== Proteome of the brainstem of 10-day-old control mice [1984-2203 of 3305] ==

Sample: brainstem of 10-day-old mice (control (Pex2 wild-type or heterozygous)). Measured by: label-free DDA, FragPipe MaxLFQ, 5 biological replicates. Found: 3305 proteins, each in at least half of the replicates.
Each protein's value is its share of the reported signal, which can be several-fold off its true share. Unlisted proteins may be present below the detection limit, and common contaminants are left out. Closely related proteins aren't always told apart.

Gabrb3: 49 ppm; Tra2a: 49 ppm, detected in 3 of 5; Ppil1: 49 ppm; Armc1: 49 ppm; Syt7: 49 ppm; Exog: 49 ppm; Rraga: 49 ppm; Plxna1: 49 ppm; Myh14: 49 ppm; Ccdc6: 49 ppm.
Ndufs6: 49 ppm; Msmo1: 49 ppm; Kif21b: 49 ppm; Pgm2: 48 ppm; Arhgef10: 48 ppm, detected in 4 of 5; Numbl: 48 ppm; Prpsap2: 48 ppm; Mogs: 48 ppm; Tm9sf3: 48 ppm; Ptrh2: 48 ppm.
Ppp2r5b: 48 ppm; Aldh4a1: 48 ppm; Stmn3: 48 ppm; Vps41: 48 ppm; Gcn1: 48 ppm; Mccc2: 48 ppm; Aplp2: 48 ppm; M6pr: 48 ppm; Ptpra: 48 ppm; Eea1: 48 ppm.
Aldh1b1: 48 ppm; Cspg4: 48 ppm; Ccdc92: 48 ppm, detected in 4 of 5; Esyt1: 48 ppm; Ntrk2: 48 ppm; Sf3a3: 48 ppm; Parp1: 47 ppm; Slc6a17: 47 ppm; Stxbp6: 47 ppm; Srsf6: 47 ppm.
Rab23: 47 ppm; Ctnnd1: 47 ppm; Acads: 47 ppm; Strn3: 47 ppm; Srp68: 47 ppm; Zmpste24: 47 ppm, detected in 4 of 5; Sec11a: 47 ppm; Ccdc47: 47 ppm; Akt3: 47 ppm; Brsk1: 47 ppm.
Coasy: 47 ppm; Capn5: 47 ppm; Pip4k2a: 47 ppm; Nop58: 47 ppm; Nrbp2: 47 ppm; Cnpy3: 47 ppm; Slc25a46: 46 ppm; Tjp1: 46 ppm; Ethe1: 46 ppm; Hsd17b8: 46 ppm.
Dip2a: 46 ppm; S100a16: 46 ppm; Lnpk: 46 ppm; Mtmr9: 46 ppm; Preb: 46 ppm; Ralgapb: 46 ppm, detected in 4 of 5; Ppm1b: 46 ppm; Mmut: 46 ppm; Tial1: 46 ppm; Stam: 46 ppm.
Brsk2: 46 ppm; Mrpl41: 46 ppm; Agap1: 46 ppm; Lztfl1: 46 ppm; Hdac6: 46 ppm; Wdr13: 46 ppm; Adgrl1: 45 ppm; Gucy1b1: 45 ppm; Aida: 45 ppm; Rragc: 45 ppm.
Camk1d: 45 ppm; Agfg1: 45 ppm; Sec13: 45 ppm; Nfs1: 45 ppm; Larp1: 45 ppm; Shroom2: 45 ppm; Cyth2: 45 ppm; Nudt16l1: 45 ppm; Gcdh: 45 ppm; Grin1: 45 ppm.
Epn2: 45 ppm; Arfgap2: 45 ppm; Rbbp9: 45 ppm; Eif2b4: 45 ppm; Ptgr2: 45 ppm; Rab3gap2: 45 ppm; Ebp: 45 ppm, detected in 4 of 5; Pnn: 45 ppm; Lpgat1: 45 ppm; Kpna1: 45 ppm, detected in 4 of 5.
Tsr2: 45 ppm; Tmem43: 45 ppm; Gtf2i: 45 ppm; Gapvd1: 45 ppm; Rdh14: 45 ppm; Rab33b: 45 ppm, detected in 4 of 5; Arpin: 44 ppm; Col4a2: 44 ppm; Eif5b: 44 ppm; Rab8a: 44 ppm.
Aarsd1: 44 ppm; Rnmt: 44 ppm; Gm2a: 44 ppm; Copg2: 44 ppm; Znf207: 44 ppm, detected in 4 of 5; Hspa13: 44 ppm, detected in 3 of 5; Q8C3W1 (Uncharacterized protein C1orf198 homolog): 44 ppm; Bckdhb: 44 ppm; Pakap: 44 ppm; Pcyt1a: 44 ppm.
Hnrnpul1: 44 ppm; Atp2c1: 44 ppm, detected in 4 of 5; Ermp1: 44 ppm; Mtmr2: 44 ppm; Ipo4: 44 ppm; Mat2b: 44 ppm; Eps8: 44 ppm; Snf8: 44 ppm, detected in 3 of 5; Col1a1: 44 ppm; Bclaf1: 44 ppm.
Cygb: 44 ppm; Gaa: 44 ppm; Cops7b: 43 ppm; Hspa1b: 43 ppm; Hpx: 43 ppm; Homer1: 43 ppm; Ggct: 43 ppm; Tubg1: 43 ppm; Tkfc: 43 ppm; Igsf21: 43 ppm.
Syt3: 43 ppm; Ehd4: 43 ppm; Bles03: 43 ppm; Dlgap4: 43 ppm; Cep170b: 43 ppm; Kifap3: 43 ppm; Cenpv: 43 ppm; Dnajc8: 43 ppm; Hmgcs2: 43 ppm; Adgrg1: 43 ppm.
Neo1: 43 ppm; Inpp5a: 43 ppm; Cryz: 43 ppm, detected in 3 of 5; Prrt2: 43 ppm, detected in 4 of 5; Cul4b: 43 ppm; Abhd16a: 43 ppm; Sgpl1: 43 ppm; Adgrl3: 43 ppm; Inpp4a: 43 ppm; Traf3: 43 ppm.
Nadk2: 43 ppm; Cul5: 43 ppm; Ttl: 43 ppm; Gmds: 43 ppm; Uba6: 43 ppm; Dek: 43 ppm; Acss1: 43 ppm; Sdf2: 43 ppm; Pfdn6: 42 ppm; Tenm2: 42 ppm.
Hpca: 42 ppm, detected in 4 of 5; Exoc8: 42 ppm; Tnpo2: 42 ppm, detected in 4 of 5; Ppp6c: 42 ppm; Cluh: 42 ppm; Ybx3: 42 ppm, detected in 4 of 5; Rab9a: 42 ppm; Nudt2: 42 ppm; Chd4: 42 ppm; Get4: 42 ppm.
Sars2: 42 ppm; Mfn2: 42 ppm; Fam3c: 42 ppm; Fntb: 42 ppm; Eif2a: 42 ppm; Tfam: 42 ppm; Mapk10: 42 ppm; Slc7a14: 42 ppm; Aldh1a1: 42 ppm; Sarm1: 42 ppm.
Sugp2: 42 ppm; Akt1: 42 ppm; Slc7a1: 42 ppm, detected in 4 of 5; Celf2: 42 ppm; Sh3bgrl: 42 ppm; Cad: 42 ppm; Zyg11b: 42 ppm; Txnrd2: 42 ppm; Scfd1: 41 ppm; Pigs: 41 ppm.
Ccdc88a: 41 ppm; Csdc2: 41 ppm; Usp10: 41 ppm; Crat: 41 ppm; Dnajc7: 41 ppm; Mpdu1: 41 ppm; Cdc42bpa: 41 ppm; Rnf214: 41 ppm; Emd: 41 ppm; Ptpn5: 41 ppm, detected in 3 of 5.
Snx30: 41 ppm; Pvalb: 41 ppm, detected in 4 of 5; Exoc2: 41 ppm; Ssbp1: 41 ppm; Stau2: 41 ppm; Syngap1: 41 ppm; Cpox: 41 ppm; Hdac11: 41 ppm; Slc44a1: 41 ppm; Scamp2: 41 ppm.